## Apba3, Amyloid-beta A4 precursor protein-binding family A member 3, Rattus norvegicus [O70248]

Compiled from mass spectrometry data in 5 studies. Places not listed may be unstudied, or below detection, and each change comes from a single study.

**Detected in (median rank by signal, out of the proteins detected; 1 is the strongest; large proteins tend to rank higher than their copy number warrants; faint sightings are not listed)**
• submandibular gland; no. 840 of 4700 (1 study)
• heart; no. 4200 of 6700 (1 study)
• bone marrow mesenchymal stromal cells; no. 4600 of 7300 (1 study)
• primitive heart tube; no. 4700 of 7100 (1 study)
• INS-1E cells; no. 6000 of 10000 (1 study)

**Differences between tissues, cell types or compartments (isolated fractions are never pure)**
• cytoplasm vs total lysate — Rattus norvegicus INS-1E cells — 1.5x higher (n=3)